Trypanosoma cruzi TCDM_00817 Uncharacterized protein [V5C0M0]

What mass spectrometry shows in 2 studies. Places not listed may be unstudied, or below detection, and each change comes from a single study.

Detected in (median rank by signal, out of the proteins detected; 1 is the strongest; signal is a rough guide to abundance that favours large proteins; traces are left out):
cultured cells (Trypanosoma cruzi with Rattus norvegicus) | #820 of 3100 (1 study)
cultured cells | #1900 of 3400 (2 studies, 1600 to 2200)

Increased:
metacyclic trypomastigotes vs epimastigotes, in Trypanosoma cruzi Sylvio X10 metacyclic trypomastigotes purified from culture vs Trypanosoma cruzi Sylvio X10 epimastigotes from axenic culture: 1.5x (n=4)
amastigotes vs epimastigotes, in Trypanosoma cruzi Sylvio X10 amastigotes purified from infected H9-C2 cardiomyocyte cultures vs Trypanosoma cruzi Sylvio X10 epimastigotes from axenic culture: 2.7x (n=4)
cell-derived trypomastigotes vs epimastigotes, in Trypanosoma cruzi Sylvio X10 cell culture-derived trypomastigotes from infected H9-C2 cardiomyocyte cultures vs Trypanosoma cruzi Sylvio X10 epimastigotes from axenic culture: 3.2x (n=4)